**Sfpq, Splicing factor, proline- and glutamine-rich in Mus musculus (entries 1 to 273 of 546)**

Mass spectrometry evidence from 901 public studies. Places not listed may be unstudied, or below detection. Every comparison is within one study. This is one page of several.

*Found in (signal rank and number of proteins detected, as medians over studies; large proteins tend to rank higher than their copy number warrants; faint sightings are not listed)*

mIMCD-3 cells [no. 34 of 5100 (2 studies, 23 to 44)]
neocortex [no. 35 of 5100 (1 study)]
bone marrow inflammatory monocytes [no. 42 of 6700 (1 study)]
inhibitory forebrain neurons [no. 36 of 3800 (1 study)]
spermatocytes [no. 53 of 7000 (1 study)]
spleen B cells [no. 50 of 5900 (2 studies, 44 to 55)]
bone marrow pro/pre-B cells [no. 43 of 4200 (1 study)]
somites [no. 61 of 7500 (1 study)]
posterior presomitic mesoderm [no. 62 of 7400 (1 study)]
anterior presomitic mesoderm [no. 63 of 7500 (1 study)]
dentate gyrus granule cell layer [no. 45 of 3700 (1 study)]
induced regulatory T cells [no. 47 of 3800 (1 study)]
spermatogonia [no. 60 of 5900 (2 studies, 47 to 73)]
cortical neurons (Mus musculus with West Nile virus) [no. 56 of 4800 (1 study)]
kidney medullary cells [no. 53 of 4200 (1 study)]
forebrain excitatory neurons [no. 58 of 4700 (1 study)]
round spermatids [no. 76 of 6100 (2 studies, 76 to 77)]
activated splenocytes [no. 75 of 5000 (1 study)]
B cells [no. 83 of 6000 (3 studies, 73 to 450)]
naive CD8+ T cells [no. 74 of 4700 (2 studies, 71 to 76)]
cortical GFP-negative cells [no. 71 of 3900 (2 studies, 60 to 82)]
leukemia stem cells [no. 88 of 6100 (2 studies, 75 to 100)]
activated B cells [no. 100 of 7800 (2 studies, 77 to 120)]
glomerular endothelial cells [no. 75 of 4000 (1 study)]
retinal progenitor cells [no. 83 of 4700 (1 study)]
naive CD4+ T cells [no. 72 of 3500 (4 studies, 34 to 88)]
bone marrow monocytes [no. 83 of 4100 (1 study)]
head [no. 100 of 5800 (1 study)]
lineage-negative bone marrow cells [no. 86 of 4000 (1 study)]
activated CD4+ T cells [no. 93 of 4600 (2 studies, 91 to 95)]
blood progenitor cells [no. 120 of 8300 (1 study)]
blood basophils [no. 86 of 3700 (1 study)]
cortical cultures (Mus musculus with Human alphaherpesvirus 1) [no. 92 of 4100 (1 study)]
cardiac endothelial cells [no. 67 of 2100 (1 study)]
cortical neurons [no. 100 of 4900 (9 studies, middle half 61 to 160)]
RIL-175 cells [no. 64 of 1900 (1 study)]
spinal cord macrophages [no. 140 of 8400 (1 study)]
ovary [no. 120 of 6900 (2 studies, 120 to 140)]
neural retina [no. 120 of 6200 (2 studies)]
cortical cultures [no. 79 of 2700 (2 studies, 30 to 130)]
pancreatic epithelial cells [no. 110 of 5400 (1 study)]
EpH4 cells [no. 66 of 1800 (1 study)]
tail tendon [no. 78 of 2300 (1 study)]
liver endothelial cells [no. 100 of 4100 (1 study)]
microglia [no. 120 of 5600 (10 studies, middle half 81 to 330)]
preMegE bone marrow progenitors [no. 110 of 4200 (1 study)]
embryo head [no. 140 of 7400 (1 study)]
neural stem cells [no. 100 of 3600 (4 studies, 53 to 160)]
Th17 cells [no. 120 of 4600 (2 studies, 69 to 160)]
fetal liver HSPCs [no. 110 of 3800 (1 study)]
fibroblasts [no. 150 of 6400 (2 studies, 94 to 200)]
CD4+ T cells [no. 140 of 6100 (9 studies, middle half 100 to 190)]
primary myoblasts [no. 130 of 5000 (2 studies, 61 to 200)]
CD8+ T cells [no. 150 of 6100 (14 studies, middle half 90 to 210)]
NIH-3T3 cells [no. 120 of 4300 (9 studies, middle half 110 to 130)]
hematopoietic stem cells [no. 75 of 1500 (3 studies, 37 to 120)]
neural progenitor cells [no. 94 of 2400 (3 studies, 42 to 200)]
alveolar type 2 cells [no. 120 of 3700 (1 study)]
Neuro-2a cells [no. 140 of 5200 (4 studies, 59 to 180)]
T cells [no. 140 of 5100 (4 studies, 98 to 280)]
AML12 cells [no. 120 of 3900 (2 studies, 110 to 140)]
colon epithelium (Mus musculus with Citrobacter rodentium) [no. 160 of 6300 (1 study)]
preCFU-E bone marrow progenitors [no. 130 of 4400 (1 study)]
Y1 cells [no. 120 of 3400 (1 study)]
spinal cord stem cell cultures [no. 140 of 4900 (1 study)]
splenic CD4+ T cells [no. 83 of 1700 (1 study)]
hippocampal CA pyramidal cell layer [no. 120 of 3800 (1 study)]
T-cell blasts [no. 130 of 4100 (1 study)]
MutuDC cells [no. 170 of 6400 (1 study)]
lymph node T cells [no. 180 of 7000 (1 study)]
cortical projection neurons [no. 80 of 1400 (1 study)]
peritoneal mast cells [no. 150 of 4700 (1 study)]
intestinal organoids [no. 140 of 4600 (3 studies, 110 to 200)]
Th2 cells [no. 180 of 7200 (2 studies, 99 to 260)]
neuroblastoma tumor [no. 200 of 8200 (2 studies, 140 to 260)]
pre-B cells [no. 120 of 3000 (2 studies, 92 to 140)]
MEF cells [no. 160 of 5100 (1 study)]
spinal cord neural stem cells [no. 160 of 5400 (1 study)]
cytotoxic T cells [no. 180 of 6600 (5 studies, 160 to 270)]
peritoneal exudate cells [no. 150 of 4700 (1 study)]
mesangial cells [no. 130 of 3500 (1 study)]
AML cells [no. 170 of 5600 (1 study)]
mammary tumor cells [no. 120 of 2700 (1 study)]
skin fibroblasts [no. 170 of 5400 (1 study)]
marginal zone B cells [no. 160 of 4900 (1 study)]
splenic marginal zone B cells [no. 160 of 4900 (1 study)]
muscle stem cells [no. 180 of 5900 (2 studies, 120 to 240)]
Ba/F3 cells [no. 160 of 4900 (3 studies, 150 to 170)]
cardiac outflow tract [no. 190 of 6200 (1 study)]
podocytes [no. 180 of 5500 (2 studies, 160 to 200)]
lung tumor [no. 170 of 5000 (2 studies, 36 to 310)]
CLU177 cells [no. 160 of 4100 (1 study)]
glomeruli [no. 240 of 9700 (1 study)]
MIN6 cells [no. 190 of 5600 (2 studies, 160 to 220)]
back skin [no. 150 of 3600 (1 study)]
colon (Mus musculus with Citrobacter rodentium) [no. 170 of 4700 (1 study)]
Hoxb8 progenitor cells [no. 180 of 4800 (1 study)]
embryonic cerebral cortex [no. 200 of 6200 (2 studies, 170 to 230)]
NSC-34 cells [no. 210 of 6300 (1 study)]
gastruloids [no. 180 of 5000 (1 study)]
LM3 cells [no. 200 of 5800 (1 study)]
blastocyst [no. 170 of 4200 (5 studies, 68 to 280)]
brain endothelial cells [no. 150 of 3100 (7 studies, 130 to 310)]
J774A.1 cells [no. 210 of 5900 (1 study)]
iKras PDAC cells [no. 200 of 5100 (1 study)]
retina [no. 150 of 3000 (16 studies, middle half 110 to 250)]
Pfa1 cells [no. 180 of 4100 (1 study)]
astrocytes [no. 230 of 6800 (2 studies, 110 to 360)]
natural killer cells [no. 190 of 4600 (2 studies, 100 to 280)]
rod photoreceptors [no. 94 of 1100 (1 study)]
BMA3.1A7 cells [no. 220 of 5500 (1 study)]
activated T cells [no. 140 of 2300 (1 study)]
distal colon [no. 230 of 6000 (1 study)]
small cell lung cancer cells [no. 230 of 5700 (1 study)]
LSK hematopoietic stem and progenitor cells [no. 120 of 1500 (1 study)]
type II pneumocytes [no. 120 of 1600 (1 study)]
Hoxb8-FL cells [no. 150 of 2600 (1 study)]
glomerulus [no. 200 of 4200 (5 studies, 88 to 630)]
bone marrow neutrophils [no. 190 of 3700 (4 studies, 180 to 310)]
C2C12 cells [no. 240 of 6100 (2 studies, 150 to 330)]
lung adenocarcinoma cells [no. 230 of 5500 (1 study)]
forebrain [no. 220 of 4700 (2 studies, 150 to 290)]
proximal colon [no. 240 of 5900 (1 study)]
NCU10K cells [no. 190 of 3600 (1 study)]
lung tumor-derived cells [no. 140 of 1800 (1 study)]
embryonic stem cells [no. 220 of 4900 (25 studies, middle half 180 to 280)]
nucleus pulposus [no. 220 of 4300 (1 study)]
dorsal root ganglion macrophages [no. 140 of 1900 (1 study)]
CGR8 cells [no. 260 of 6000 (1 study)]
mast cells [no. 270 of 6600 (1 study)]
lung fibroblasts [no. 280 of 7100 (1 study)]
spleen [no. 260 of 6100 (13 studies, middle half 150 to 460)]
osteoclasts [no. 200 of 3400 (1 study)]
macrophages [no. 250 of 5500 (2 studies, 85 to 420)]
pluripotent stem cells [no. 280 of 7000 (1 study)]
lung neutrophils [no. 220 of 4000 (2 studies, 180 to 250)]
bone marrow stromal cells [no. 97 of 800 (1 study)]
forepaw [no. 200 of 3500 (1 study)]
intestinal epithelial cells [no. 300 of 7300 (1 study)]
immortalized macrophages [no. 210 of 3400 (2 studies, 190 to 230)]
calvarial osteoblasts [no. 250 of 4800 (1 study)]
embryonic fibroblasts [no. 250 of 4700 (25 studies, middle half 180 to 300)]
testis [no. 250 of 4800 (10 studies, middle half 180 to 320)]
IMG microglial cells [no. 320 of 7700 (2 studies, 260 to 380)]
primary neurons [no. 260 of 5000 (2 studies, 160 to 360)]
sublingual gland [no. 230 of 3900 (1 study)]
liver sinusoidal endothelial cells [no. 300 of 6500 (1 study)]
lymph node fibroblastic reticular cells [no. 200 of 2800 (1 study)]
CT26 cells [no. 170 of 2100 (1 study)]
thymus [no. 330 of 7800 (3 studies, 50 to 820)]
colon crypt stem cells [no. 150 of 1600 (1 study)]
spleen T cells [no. 220 of 3300 (1 study)]
hematopoietic progenitor cells [no. 310 of 6600 (1 study)]
tenocytes [no. 300 of 6200 (1 study)]
RAW264.7 cells [no. 240 of 3800 (6 studies, 150 to 480)]
ML-1 cells [no. 330 of 7000 (1 study)]
Renca cells [no. 120 of 920 (1 study)]
KP-1 cells [no. 240 of 3600 (1 study)]
cone photoreceptors [no. 130 of 1100 (1 study)]
muscle satellite cells [no. 210 of 2700 (1 study)]
colon tuft cells [no. 120 of 830 (1 study)]
kidney glomerulus [no. 380 of 8800 (1 study)]
cerebellum [no. 240 of 3600 (11 studies, middle half 200 to 290)]
pancreatic cancer organoids [no. 290 of 5100 (1 study)]
reprogrammed hepatocytes [no. 260 of 3800 (1 study)]
pancreatic cancer cells [no. 350 of 7100 (1 study)]
γδT17 cells [no. 330 of 6100 (1 study)]
alveolar macrophages [no. 270 of 4000 (1 study)]
colon epithelial cells [no. 290 of 4700 (5 studies, 180 to 410)]
circle of Willis [no. 270 of 4000 (1 study)]
mixed forebrain culture [no. 240 of 3300 (1 study)]
immortalized bone marrow-derived macrophages [no. 280 of 4400 (5 studies, 110 to 310)]
preosteoclasts [no. 320 of 5600 (1 study)]
BV-2 cells [no. 340 of 6000 (5 studies, 130 to 540)]
heart endothelial cells [no. 130 of 820 (1 study)]
pulmonary artery smooth muscle cells [no. 210 of 2200 (1 study)]
pancreatic islets [no. 340 of 5500 (7 studies, 140 to 530)]
colon absorptive progenitor cells [no. 180 of 1600 (1 study)]
B16 cells [no. 340 of 5600 (1 study)]
lung endothelial cells [no. 140 of 900 (1 study)]
kidney abscess (Mus musculus with Staphylococcus aureus) [no. 210 of 2100 (1 study)]
3T3-L1 adipocytes [no. 250 of 3000 (1 study)]
E0771 cells [no. 360 of 6000 (1 study)]
cortical thymic epithelial cells [no. 250 of 2900 (1 study)]
cancer-associated fibroblasts [no. 340 of 5500 (1 study)]
abscess interface (Mus musculus with Staphylococcus aureus) [no. 220 of 2200 (1 study)]
forearm bone [no. 380 of 6400 (1 study)]
blood myeloid cells [no. 370 of 6000 (1 study)]
B16-F10 cells [no. 410 of 7400 (1 study)]
dendritic cells [no. 120 of 560 (1 study)]
cultured microglia [no. 410 of 7000 (1 study)]
hippocampal slice culture [no. 210 of 1800 (1 study)]
bEnd.3 cells [no. 360 of 5300 (2 studies, 180 to 540)]
peritoneal macrophages [no. 410 of 6800 (1 study)]
Hoxb8-derived neutrophils [no. 310 of 3900 (1 study)]
pelvis [no. 390 of 6100 (1 study)]
LLC cells [no. 380 of 5500 (1 study)]
intestine [no. 390 of 6000 (4 studies, 230 to 1800)]
colon secretory progenitor cells [no. 170 of 1100 (1 study)]
large intestine [no. 440 of 7300 (1 study)]
bone marrow [no. 260 of 2600 (5 studies, 200 to 300)]
cecum [no. 340 of 4200 (1 study)]
bone marrow-derived dendritic cells (Mus musculus with Murine coronavirus) [no. 260 of 2600 (1 study)]
TtT/GF cells [no. 230 of 2000 (1 study)]
olfactory bulb [no. 320 of 3600 (3 studies, 150 to 470)]
small intestine epithelium [no. 350 of 4200 (2 studies, 270 to 430)]
jejunum [no. 400 of 5400 (3 studies, 360 to 2300)]
ear dermis [no. 240 of 2000 (1 study)]
ileum [no. 220 of 1600 (3 studies, 180 to 430)]
colon enterocytes [no. 210 of 1500 (1 study)]
Paneth cells (Mus musculus with Salmonella enterica) [no. 370 of 4600 (1 study)]
ileum (Mus musculus with Schistosoma mansoni) [no. 180 of 1100 (1 study)]
dorsal root ganglion [no. 500 of 7900 (3 studies, 440 to 680)]
Paneth cells [no. 380 of 4600 (1 study)]
midbrain [no. 400 of 5100 (1 study)]
gastric epithelial cells [no. 380 of 4400 (1 study)]
lung [no. 420 of 5400 (20 studies, middle half 290 to 560)]
Pfa1 embryonic fibroblasts [no. 250 of 1900 (1 study)]
Hepa 1-6 cells [no. 450 of 6100 (2 studies, 350 to 540)]
calvaria [no. 380 of 4600 (1 study)]
cortico-hippocampal neurons [no. 350 of 3800 (1 study)]
intestinal crypts [no. 350 of 3800 (2 studies, 140 to 560)]
MPC3 cells [no. 290 of 2500 (1 study)]
paw skin [no. 490 of 6900 (2 studies, 380 to 600)]
hippocampal neurons [no. 500 of 7300 (2 studies, 350 to 660)]
N9 microglia [no. 470 of 6300 (1 study)]
suprachiasmatic nucleus [no. 230 of 1500 (1 study)]
splenic red pulp macrophages [no. 480 of 6400 (1 study)]
lens [no. 340 of 3100 (2 studies, 320 to 350)]
monocytic MDSCs [no. 260 of 1900 (1 study)]
cecal submucosal edema [no. 280 of 2100 (1 study)]
prefrontal cortex [no. 460 of 5600 (4 studies, 300 to 590)]
pancreatic beta cells [no. 320 of 2700 (2 studies, 210 to 440)]
brainstem [no. 370 of 3300 (1 study)]
cochlea [no. 230 of 1300 (1 study)]
skeletal muscle endothelial cells [no. 180 of 810 (1 study)]
bone marrow-derived macrophages [no. 380 of 3600 (13 studies, middle half 320 to 550)]
bone marrow-derived dendritic cells [no. 350 of 2900 (2 studies, 300 to 390)]
stomach [no. 570 of 7700 (3 studies, 210 to 620)]
cortical astrocytes [no. 400 of 3900 (2 studies, 400 to 410)]
cerebral cortex [no. 440 of 4400 (16 studies, middle half 330 to 510)]
MH22a cells [no. 530 of 6300 (1 study)]
hepatoma cells [no. 620 of 8600 (1 study)]
femur [no. 410 of 3700 (2 studies, 340 to 480)]
hepatocytes [no. 490 of 5300 (4 studies, 330 to 1300)]
visceral adipose tissue [no. 540 of 6300 (2 studies, 310 to 780)]
small intestine [no. 540 of 6000 (2 studies, 530 to 550)]
cornea [no. 220 of 1000 (2 studies, 160 to 280)]
RAW264.7 cells (Mus musculus with Streptococcus suis) [no. 380 of 2800 (1 study)]
back skin dermis [no. 310 of 1900 (1 study)]
liver-recruited macrophages [no. 480 of 4600 (1 study)]
gonadal white adipocytes [no. 630 of 7600 (1 study)]
colon [no. 410 of 3300 (12 studies, middle half 290 to 430)]
brain [no. 480 of 4400 (44 studies, middle half 340 to 730)]
periodontal ligament [no. 160 of 500 (1 study)]
hippocampus [no. 470 of 4100 (46 studies, middle half 360 to 610)]
cerebral microvessels [no. 350 of 2300 (1 study)]
morula [no. 370 of 2400 (4 studies, 270 to 430)]
kidney tubules [no. 590 of 6100 (2 studies, 490 to 680)]
striatum [no. 520 of 4700 (11 studies, middle half 500 to 560)]
hepatocellular carcinoma tumor [no. 260 of 1100 (1 study)]
diaphragm [no. 610 of 6100 (1 study)]
thalamus [no. 570 of 5200 (2 studies, 460 to 680)]
colonic mucus [no. 310 of 1500 (1 study)]
Hoxb8-derived macrophages [no. 570 of 5100 (2 studies, 450 to 690)]
renal proximal tubule cells [no. 360 of 2000 (1 study)]
granulosa cells [no. 460 of 3200 (1 study)]
thoracic aorta [no. 720 of 7900 (1 study)]
kidney [no. 590 of 4800 (26 studies, middle half 460 to 780)]
skin [no. 430 of 2600 (4 studies, 190 to 580)]
frontal cortex [no. 630 of 5400 (2 studies, 580 to 680)]
submandibular gland [no. 530 of 3900 (1 study)]
subcutaneous white adipose tissue [no. 670 of 6100 (3 studies, 670 to 950)]